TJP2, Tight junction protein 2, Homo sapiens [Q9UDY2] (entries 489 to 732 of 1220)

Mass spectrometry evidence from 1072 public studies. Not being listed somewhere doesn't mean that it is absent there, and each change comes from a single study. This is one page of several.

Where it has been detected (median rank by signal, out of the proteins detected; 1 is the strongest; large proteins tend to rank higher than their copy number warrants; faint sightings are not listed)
- T-REx-293 cells; #2700 of 7100 (2 studies, 2500 to 2900)
- MAST109 cells; #3000 of 8700 (1 study)
- left ventricle; #2300 of 5000 (5 studies, 1300 to 2700)
- dermal fibroblasts; #2500 of 5800 (6 studies, 1400 to 4200)
- SK-OV-3 cells; #2000 of 3900 (3 studies, 1400 to 3200)
- SNU-387 cells; #2600 of 6300 (2 studies, 2300 to 2900)
- stem cell-derived cardiomyocyte aggregates; #2000 of 4000 (1 study)
- dentate gyrus; #2300 of 4900 (1 study)
- 22Rv1 cells; #2400 of 5600 (6 studies, 970 to 3800)
- SiHa cells (Homo sapiens with Human papillomavirus type 16); #2000 of 3900 (1 study)
- ascending colon; #1600 of 2300 (1 study)
- IGROV1 cells; #2400 of 5200 (1 study)
- medulloblastoma tumor; #3000 of 8300 (1 study)
- substantia nigra; #2300 of 5000 (2 studies, 2200 to 2400)
- skin; #2100 of 4200 (6 studies, 740 to 3200)
- DKFZ-BT40 cells; #2500 of 5600 (1 study)
- glioblastoma stem cells; #2000 of 3400 (1 study)
- A549-ACE2 cells (Homo sapiens with Severe acute respiratory syndrome coronavirus 2); #2500 of 5700 (3 studies, 1900 to 2900)
- Ramos cells; #2700 of 6600 (3 studies, 2600 to 3500)
- craniopharyngioma; #2400 of 5300 (1 study)
- KGN cells; #2100 of 3800 (2 studies, 1800 to 2400)
- HEK293 Flp-In cells; #3100 of 8400 (1 study)
- coronary artery smooth muscle cells; #2100 of 3800 (1 study)
- kidney organoids; #2000 of 3500 (1 study)
- left ventricle myocardium; #1800 of 2800 (1 study)
- SF188 cells; #1800 of 2800 (1 study)
- SU-DIPGXIII cells; #1800 of 2600 (1 study)
- HK-2 cells; #2400 of 4600 (2 studies, 1500 to 3200)
- LNCaP cells; #2800 of 6400 (4 studies, 2400 to 2900)
- RKO cells; #2800 of 6500 (4 studies, 1600 to 4100)
- iPSC-derived neural cells; #3200 of 8300 (1 study)
- bronchoalveolar lavage fluid; #2400 of 4600 (1 study)
- iPSC-derived astrocytes; #2900 of 6900 (3 studies, 910 to 3700)
- T-ALL cells; #3000 of 7500 (1 study)
- SD-1 cells; #2700 of 5700 (1 study)
- temporal cortex; #2500 of 4800 (2 studies, 2200 to 2700)
- bile duct; #2400 of 4600 (1 study)
- BE(2)-C cells; #3100 of 7400 (1 study)
- neural progenitor cells; #3100 of 7500 (2 studies)
- LGG275 astrocytoma cells; #2600 of 5300 (1 study)
- brainstem organoids; #2000 of 3000 (1 study)
- hematopoietic stem cells; #2100 of 3500 (1 study)
- WM239A cells; #3100 of 7200 (1 study)
- iPSC-derived neuronal cells; #3200 of 7600 (1 study)
- NCI-H929 cells; #3300 of 8500 (1 study)
- skeletal muscle myotubes; #2100 of 3300 (1 study)
- SK-N-BE(2) cells; #3000 of 6800 (2 studies, 1300 to 4700)
- MM.1S cells; #3000 of 6800 (5 studies, 2500 to 3100)
- KG-1a cells; #2800 of 6000 (1 study)
- monocyte-derived mature dendritic cells; #2300 of 3900 (1 study)
- skin fibroblasts; #2400 of 4100 (5 studies, 800 to 2700)
- A549-ACE2 cells; #2800 of 5700 (3 studies, 2200 to 3000)
- KARPAS-45 cells; #2100 of 3400 (1 study)
- olfactory mucosa; #2100 of 3300 (1 study)
- NALM-6 cells; #3400 of 8100 (1 study)
- tonsil; #2600 of 5000 (1 study)
- A549-hACE2 cells (Homo sapiens with Severe acute respiratory syndrome coronavirus 2); #3100 of 6700 (1 study)
- hepatic progenitor cells; #2200 of 3400 (1 study)
- blastocyst; #2800 of 5800 (1 study)
- D283 Med cells; #3700 of 9600 (1 study)
- anterior lens capsule; #2800 of 5500 (1 study)
- A549 cells (Homo sapiens with Influenza A virus); #3500 of 8800 (2 studies, 2500 to 4600)
- GSC456 glioblastoma stem cells; #3200 of 7000 (1 study)
- perirhinal cortex; #2600 of 4900 (1 study)
- cultured cancer cells; #3500 of 8300 (1 study)
- bone marrow mesenchymal stromal cells; #2900 of 5800 (1 study)
- Huh7 xenograft tumor (Homo sapiens with Mus musculus); #2500 of 4400 (1 study)
- K562 cells; #3200 of 7000 (16 studies, middle half 2000 to 3400)
- rectal cancer; #2400 of 4000 (1 study)
- neuroepithelial stem cells; #2200 of 3200 (1 study)
- astrocytes (Homo sapiens with Human immunodeficiency virus 1 with Severe acute respiratory syndrome coronavirus 2); #2900 of 5600 (1 study)
- astrocytes (Homo sapiens with Severe acute respiratory syndrome coronavirus 2); #2900 of 5600 (1 study)
- A549-hACE2 cells; #3200 of 6700 (1 study)
- Merkel cell carcinoma xenograft tumor (Homo sapiens with Mus musculus); #4000 of 11000 (1 study)
- cortical organoids; #2700 of 4900 (1 study)
- MIA PaCa-2 cells; #2800 of 5300 (2 studies, 540 to 5200)
- frontal cortex; #2400 of 3900 (4 studies, 2100 to 2600)
- CuFi-5 cells; #2400 of 3700 (1 study)
- monocyte-derived mature dendritic cells (Homo sapiens with Human alphaherpesvirus 1); #2500 of 3900 (1 study)
- NT2-D1 cells; #2700 of 4800 (1 study)
- iPSC-derived endothelial cells; #3300 of 6700 (1 study)
- adrenal gland; #3300 of 6900 (2 studies, 3000 to 3600)
- parietal cortex; #2400 of 3700 (1 study)
- temporal lobe; #2500 of 3800 (1 study)
- H4 cells; #2900 of 5100 (1 study)
- MelJuSo cells; #2900 of 5000 (2 studies, 1900 to 4000)
- T2 cells; #2800 of 4700 (1 study)
- U1 cells (Homo sapiens with Human immunodeficiency virus 1); #3300 of 6400 (1 study)
- mature monocyte-derived dendritic cells (Homo sapiens with human herpesvirus 1); #2500 of 3800 (1 study)
- 451Lu cells; #2600 of 4000 (1 study)
- mature monocyte-derived dendritic cells (Homo sapiens with human herpesvirus 2); #2500 of 3800 (1 study)
- RC-K8 cells; #3600 of 7800 (1 study)
- H460 cells; #3300 of 6500 (1 study)
- mature monocyte-derived dendritic cells; #2500 of 3800 (1 study)
- iPSC-derived neurons; #3700 of 8100 (3 studies, 1500 to 5100)
- UT-7 cells; #3200 of 5900 (1 study)
- KURAMOCHI cells; #3000 of 5100 (1 study)
- H1299 cells; #3700 of 7500 (2 studies, 2500 to 4900)
- HEK293T cells (Homo sapiens with Severe acute respiratory syndrome coronavirus 2); #3100 of 5200 (1 study)
- monocyte-derived mature dendritic cells (Homo sapiens with Human alphaherpesvirus 2); #2700 of 3900 (1 study)
- LP-1 cells; #3900 of 8100 (1 study)
- QBI-293 cells; #3600 of 7000 (1 study)
- U251 cells; #3200 of 5400 (3 studies, 2500 to 4100)
- U-937 cells; #3500 of 6400 (3 studies, 3400 to 3800)
- induced neurons; #3700 of 6900 (4 studies, 1500 to 4900)
- medulloblastoma; #3900 of 7700 (2 studies, 2900 to 4900)
- SK-N-BE(2) cells (Homo sapiens with Human alphaherpesvirus 3); #3400 of 5600 (1 study)
- monocyte-derived macrophages; #3400 of 5700 (2 studies, 3300 to 3500)
- mobilized peripheral blood CD34+ cells; #4100 of 8300 (1 study)
- HEL92.1.7 cells; #3500 of 5800 (1 study)
- A549 cells; #3900 of 7500 (12 studies, middle half 2700 to 4400)
- HEL cells; #3400 of 5500 (1 study)
- SK-MEL-2 cells; #3700 of 6600 (1 study)
- OV81.2 cells; #4000 of 7200 (1 study)
- bone marrow plasma cells; #3600 of 5900 (1 study)
- THP-1 cells; #3600 of 5700 (2 studies, 3000 to 4100)
- LM3 cells; #3400 of 5300 (1 study)
- iPSC-derived macrophages; #4700 of 9100 (1 study)
- granulosa cells; #3500 of 5200 (2 studies, 3200 to 3900)
- germinal vesicle oocytes; #3800 of 6000 (1 study)
- pluripotent stem cells; #3800 of 5600 (1 study)
- MNT-1 cells; #3800 of 5800 (2 studies, 2300 to 5300)
- midbrain organoids; #4000 of 6300 (1 study)
- OPM-2 cells; #4700 of 8100 (1 study)
- HMy2.C1R cells; #4700 of 7700 (1 study)
- OV231 cells; #4600 of 7200 (1 study)
- Jurkat cells; #5100 of 7600 (6 studies, 2600 to 5300)
- EA.hy926 cells; #5300 of 7900 (2 studies, 4700 to 5900)
- NCI-H2030 cells; #5400 of 7900 (1 study)

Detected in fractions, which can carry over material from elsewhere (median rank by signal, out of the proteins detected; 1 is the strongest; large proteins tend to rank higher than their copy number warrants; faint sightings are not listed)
- spinal cord, synaptoneurosomes; #200 of 5500 (1 study)
- blood serum, peptide fraction; #40 of 140 (1 study)
- Huh7 cells, nucleus; #230 of 4200 (1 study)
- stomach, ultrafiltrate below 10 kDa; #160 of 1700 (1 study)
- Huh7 cells, cytoplasm; #330 of 5700 (1 study)
- MCF-12F cells, mitochondria; #220 of 2100 (1 study)
- hippocampus, lysis buffer extract; #380 of 4300 (1 study)
- keratinocytes, integrin adhesion complexes; #220 of 1500 (1 study)
- stomach, ultrafiltrate fraction (<10 kDa); #120 of 410 (1 study)
- bone marrow, extracellular vesicles; #190 of 950 (1 study)
- colorectal cancer cell lines, culture medium; #420 of 4100 (1 study)
- MDA-MB-231 cells, mitochondria; #300 of 2100 (1 study)
- fibroblasts, cytosol; #550 of 6100 (1 study)
- T47D cells, mitochondria; #330 of 2100 (1 study)
- LS1034 cells, culture medium; #590 of 5700 (1 study)
- MDA-MB-231 cells, extracellular vesicles; #360 of 2000 (1 study)
- BxPC-3 cells, culture medium; #410 of 2600 (1 study)
- fibroblasts, cytosol (Homo sapiens with Murine respirovirus); #640 of 5900 (1 study)
- brain white matter, myelin; #600 of 4600 (1 study)
- hippocampus, RIPA buffer extract; #580 of 4200 (1 study)
- naive pluripotent stem cells, chromatin; #690 of 5600 (1 study)
- cerebral cortex, synaptoneurosomes; #680 of 5400 (1 study)
- pancreatic cancer cell lines, culture medium; #600 of 4100 (1 study)
- pancreatic cancer cell lines, cell surface; #590 of 3600 (1 study)
- nasal epithelial cells, mucus; #630 of 4000 (1 study)
- bronchial epithelial cells, mucus; #630 of 4000 (1 study)
- SW480 cells, extracellular vesicles; #420 of 1600 (2 studies, 360 to 470)
- COLO 205 cells, extracellular vesicles; #480 of 2100 (1 study)
- fibroblasts, organelles (Homo sapiens with Murine respirovirus); #850 of 6700 (1 study)
- cancer-associated fibroblasts, culture medium; #680 of 4100 (1 study)
- Jurkat cells, extracellular vesicles; #720 of 4600 (1 study)
- platelets, secretome; #460 of 1900 (1 study)
- MOLM-14 cells, extracellular vesicles; #590 of 2800 (1 study)
- fibroblasts, organelles; #920 of 6700 (1 study)
- cerebral cortex, microvessels; #880 of 6100 (1 study)
- HNSCC cell lines, culture medium; #620 of 3000 (1 study)
- angular gyrus, sarkosyl-insoluble fraction; #990 of 7500 (1 study)
- PANC-1 cells, extracellular vesicles; #610 of 2500 (1 study)
- engineered vascular tissue, ECM-enriched extract (guanidine); #1100 of 7800 (1 study)
- fibroblasts, nucleus (Homo sapiens with Murine respirovirus); #1000 of 6600 (1 study)
- aorta, heparin cation exchange peak; #530 of 1900 (1 study)
- U2OS cells, microtubule-enriched residue; #660 of 2800 (1 study)
- virions (Zaire ebolavirus with Homo sapiens); #710 of 3300 (1 study)
- MCF10A cells, extracellular vesicles; #560 of 2100 (1 study)
- amniotic fluid, extracellular vesicles; #730 of 3400 (1 study)
- KM12L4a cells, culture medium; #660 of 2700 (1 study)
- NCI-H358 cells in decellularized lung scaffold, extracellular matrix extract (Homo sapiens with Rattus norvegicus); #730 of 3000 (1 study)
- HBEC34-KT cells, culture medium; #960 of 5000 (1 study)
- fibroblasts, nucleus; #1100 of 6600 (1 study)
- HT-29 cells, extracellular vesicles; #660 of 2300 (1 study)
- liver, low-speed pellet; #830 of 3600 (1 study)
- 16HBE14o- cells, microvesicles; #940 of 3800 (1 study)
- MDA-MB-231 cells, cytosol; #1100 of 4200 (1 study)
- RPE1 cells, chromatin; #1200 of 4600 (1 study)
- BEAS-2B cells, nucleus; #1100 of 3600 (1 study)
- HEK293 cells, soluble fraction; #1200 of 4300 (1 study)
- angular gyrus, Sarkosyl-soluble fraction; #1100 of 4000 (1 study)
- retina, lysis buffer extract; #1200 of 4400 (1 study)
- glioblastoma cells, mitochondria-associated membranes; #1600 of 7500 (1 study)
- retina, RIPA buffer extract; #1200 of 4600 (1 study)
- lung cancer cell lines, culture medium; #1200 of 4100 (1 study)
- MDA-MB-231 cells, nucleus; #1300 of 4600 (1 study)
- IMR-90 cells, soluble fraction; #1600 of 7100 (1 study)
- HEK293T cells, microsomes; #1800 of 6400 (1 study)
- engineered vascular tissue, soluble extract; #2100 of 8100 (1 study)

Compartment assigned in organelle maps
- cytosol, including cytoskeleton (UniProt gives cell junction and adherens junction); HCC827 cells, NCI-H322 cells
- nucleus; CFBE41o- cells

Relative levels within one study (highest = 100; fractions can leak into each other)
- thyroid cancer cells 100, pleura cancer cell lines 95, large intestine cancer cell lines 92, esophagus cancer cell lines 89, down to haematopoietic and lymphoid cancer cell lines 20
- HCC1954 cells 100, HCC1187 cells 81, HCC70 cells 81, HCC1937 cells 79, down to LCC2 cells 47
- HCC1937 cells 100, MDA-MB-231 cells 72, MDA-MB-468 cells 67, SUM185PE cells 63, down to HCC2157 cells 37
- SCC61 cells 100, SQ20B cells 91, JSQ-3 cells 27
- hepatocytes 100, liver sinusoidal endothelial cells 63, hepatic stellate cells 14, Kupffer cells 2
- induced pluripotent stem cells 100, foreskin fibroblasts 61, embryoid bodies 40
- HT-29 cells 100, induced pluripotent stem cells 57, RKO cells 17
- embryoid bodies 100, embryonic stem cells 55, foreskin fibroblasts 47
- SD-1 cells 100, KG-1a cells 91, UT-7 cells 65, HEL92.1.7 cells 53, down to MM6 cells 8
- SK-MEL-3 cells 100, A375 cells 93, RPMI-7951 cells 89, G-361 cells 68, down to SH-4 cells 36
- MHH-CALL-3 cells 100, COG-LL-319h cells 86, TANOUE cells 75, Kasumi-2 cells 73, down to MOLT-16 cells 7
- SU.86.86 cells 100, KYSE-270 cells 59, COR-L24 cells 46, TT cells 29
- embryonic stem cells 100, 2102Ep cells 96, foreskin fibroblasts 22
- NUGC cells 100, MKN cells 47, HFE cells 7
- induced pluripotent stem cells 100, HUVEC 79, iPSC-derived endothelial cells 20
- CAL-33 cells 100, SK-N-AS cells 71, HEK293T cells 23, Jurkat cells 6
- adipocytes 100, white adipose tissue 97, stromal vascular fraction 43
- RPE1 cells 100, U2OS cells 95, HEK293T cells 46, HCT116 cells 42
- Hep3B cells 100, Huh7 cells 93, HepG2 cells 74, HuH-6 cells 72, down to SNU-182 cells 8
- NCI-H1975 cells 100, A431 cells 56, LPS141 cells 44, MCF7 cells 42, down to Jurkat cells 5
- colorectal cancer cell lines culture medium 100, pancreatic cancer cell lines culture medium 78, cancer-associated fibroblasts culture medium 74, lung cancer cell lines culture medium 39
- HPAC cells 100, AsPC-1 cells 78, Panc 10.05 cells 60, PANC-1 cells 24, down to MIA PaCa-2 cells 1
- GAMG cells 100, HepG2 cells 68, U2OS cells 47, MCF7 cells 24, down to RKO cells 3
- Hep3B cells 100, Huh7 cells 93, HepG2 cells 74, Huh-6 cells 72, down to SNU-182 cells 8
- NCI-H1975 cells culture medium 100, NCI-H1437 cells culture medium 43
- JHOC-5 cells 100, ES-2 cells 96, NIH:OVCAR-3 cells 54, CaOV3 cells 52, down to A2780 cells 9
- fractions of DiFi cells: extracellular vesicles 100, non-vesicular fraction 7
- K562 cells 100, MOLM-16 cells 80, NOMO-1 cells 19
- MDA-MB-231 cells 100, MCF10A cells 81, BT-549 cells 28
- fractions of HEK293T cells: whole 100, microsomes 80, REEP5-positive ER membrane vesicles 55
- fractions of HEK293T cells: whole 100, SEC61b-positive ER membrane vesicles 56, microsomes 54
- fractions of aorta: heparin cation exchange peak 100, whole extract 29, anion exchange late peak 4

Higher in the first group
- BRAF-inhibitor-resistant A375R vs parental A375, both DMSO-treated, in BRAF-inhibitor-resistant human A375R melanoma cells selected with PLX4032 vs human A375 melanoma cells: 1.6× (n=4)
- osteogenic induction for 14 days vs growth medium (day 0), mock control cells, in human ASC/TERT1 adipose-derived mesenchymal stem cells carrying an empty vector: 2.5× (n=3)
- osteogenic induction for 14 days vs growth medium (day 0), control shRNA cells, in human ASC/TERT1 adipose-derived mesenchymal stem cells carrying a control shRNA vector: 2.5× (n=3)
- EBV infection (4 days) vs uninfected, in primary B cells isolated from human peripheral blood and cultured: 2.2× (n=3)
- EBV infection (7 days) vs uninfected, in primary B cells isolated from human peripheral blood and cultured: 4.1× (n=3)
- EBV infection (14 days) vs uninfected, in primary B cells isolated from human peripheral blood and cultured: 8.7× (n=3)
- EBV infection (28 days) vs uninfected, in primary B cells isolated from human peripheral blood and cultured: 12× (n=3)
- activated platelet-rich plasma vs platelet-poor plasma, in blood plasma fractions of elderly patients after depletion of abundant proteins: 4.5× (n=32)
- SARS-CoV-2 infection (24 h) vs mock, in human Calu-3 cells: 1.5× (n=3)
- schizophrenia patient-derived vs healthy control-derived, in cerebral organoids (35-40 days in vitro) differentiated from human induced pluripotent stem cells: 1.5× (n=8)
- semantic dementia vs non-demented controls, in laser-capture microdissected dentate gyrus of human hippocampus: 1.6× (n=15)
- rosiglitazone vs solvent control, in adipocytes differentiated in culture from stromal vascular fraction cells of human subcutaneous adipose tissue: 3.1× (n=7)
- embryoid body differentiation vs undifferentiated stem cells, in embryoid bodies differentiated from human HS980 embryonic stem cells vs human HS980 embryonic stem cells: 1.8× (n=3)
- UVA irradiation (7 days) vs unirradiated, in primary normal human epidermal keratinocytes (NHEK) expanded in culture: quantified only in UVA 7 d (n=3)
- DRESS vs healthy skin, in pan-cytokeratin-positive keratinocytes laser-microdissected from FFPE skin biopsies of people: 1.5× (n=5)
- toxic epidermal necrolysis vs healthy skin, in pan-cytokeratin-positive keratinocytes laser-microdissected from FFPE skin biopsies of people: 3× (n=5)